**Lypd4 (Ly6/Plaur domain containing 4) in Rattus norvegicus**

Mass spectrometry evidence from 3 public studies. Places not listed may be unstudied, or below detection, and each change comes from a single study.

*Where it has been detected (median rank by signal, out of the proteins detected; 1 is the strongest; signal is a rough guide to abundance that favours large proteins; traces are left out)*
* spermatids; rank 600 of 4200 (1 study)
* spermatocytes; rank 710 of 4300 (1 study)
* testis; rank 730 of 4400 (2 studies, 730 to 740)

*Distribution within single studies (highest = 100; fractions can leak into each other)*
* testis 100

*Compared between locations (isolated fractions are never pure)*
* Rattus norvegicus; testis vs kidney: quantified only in testis (n=4)